glcG, Protein GlcG, Escherichia coli

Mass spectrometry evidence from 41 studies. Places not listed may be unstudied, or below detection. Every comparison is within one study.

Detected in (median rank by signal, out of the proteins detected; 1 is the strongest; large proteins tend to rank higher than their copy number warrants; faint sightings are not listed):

- cultured cells (Escherichia coli with Escherichia virus T7) [#690 of 2700 (1 study)]
- cultured cells (Escherichia coli with Escherichia phage hildybeyeler) [#750 of 2400 (1 study)]
- cultured cells [#880 of 1900 (34 studies, middle half 530 to 1100)]
- biofilm [#990 of 2100 (2 studies, 790 to 1200)]

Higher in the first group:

- valine added vs no addition, editing-deficient IleRS [Escherichia coli K-12 cells]: 1.5x (n=4)
- hfq deletion vs wild type [Escherichia coli K-12 MG1655 cells grown in Gutnick minimal medium and nitrogen-starved for 24 h]: 1.5x (n=3)
- stationary phase (22 h) vs exponential phase (3 h) [Escherichia coli BLR(DE3) cells grown in Luria Bertani broth]: 2.8x (n=5)
- Resc4 expression vs natural metC expression [soluble fraction of E. coli delta metC cells grown in minimal medium to stationary phase]: 2x (n=3)

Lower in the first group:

- pta mutant vs wild type [Escherichia coli cells]: 8.9x (n=3)
- periplasmic hGH production (DsbA signal peptide) vs empty vector [Escherichia coli W3110 Δrha cells carrying a rhamnose-inducible expression vector, grown in LB]: 2x (n=3)
- periplasmic hGH production (Hbp signal peptide) vs empty vector [Escherichia coli W3110 Δrha cells carrying a rhamnose-inducible expression vector, grown in LB]: 2.5x (n=3)
- periplasmic hGH production (OmpA signal peptide) vs empty vector [Escherichia coli W3110 Δrha cells carrying a rhamnose-inducible expression vector, grown in LB]: 1.8x (n=3)
- nitroxoline-resistant mutant M1 vs wild type [Escherichia coli ATCC 25922 grown to early stationary phase in Mueller-Hinton broth]: 7.7x (n=4)
- nitroxoline-resistant mutant M7 vs wild type [Escherichia coli ATCC 25922 grown to early stationary phase in Mueller-Hinton broth]: 4x (n=4)
- nitroxoline-resistant mutant M10 vs wild type [Escherichia coli ATCC 25922 grown to early stationary phase in Mueller-Hinton broth]: 32x (n=4)
- corramycin (0.125x MIC) vs DMSO [Escherichia coli ATCC 25922 cells grown in LB to early stationary phase]: 10x (n=4)
- tolC ybjP double deletion vs wild type, exponential phase [Escherichia coli BW25113 cells grown in Mueller Hinton broth, exponential phase]: 3.6x (n=3)